# Fbxl18 F-box and leucine-rich repeat protein 18, Rattus norvegicus

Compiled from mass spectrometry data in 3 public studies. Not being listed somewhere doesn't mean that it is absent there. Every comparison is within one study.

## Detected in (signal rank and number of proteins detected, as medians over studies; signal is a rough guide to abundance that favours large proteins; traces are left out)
- heart primordium: rank 3100 of 7200 (1 study)
- primitive heart tube: rank 3400 of 7100 (1 study)
- INS-1E cells: rank 6700 of 10000 (1 study)

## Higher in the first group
- 3 days of differentiation vs undifferentiated myoblasts [membrane-enriched fraction of rat L6 myoblast cell line differentiated into myotubes]: 1.4-fold (n=3)

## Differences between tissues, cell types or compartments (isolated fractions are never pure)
- cytoplasm vs total lysate [Rattus norvegicus INS-1E cells]: 2-fold higher (n=3)